**Coiled-coil domain containing 91 (CCDC91), Sus scrofa [A0A287BS84]**

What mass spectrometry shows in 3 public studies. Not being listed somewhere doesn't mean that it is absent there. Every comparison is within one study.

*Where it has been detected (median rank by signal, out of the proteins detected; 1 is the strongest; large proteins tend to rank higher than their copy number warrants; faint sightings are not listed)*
  endometrium [rank 1500 of 5100 (1 study)]
  cerebral cortex [rank 3200 of 4600 (1 study)]
  pancreatic ductal organoids [rank 4800 of 8300 (1 study)]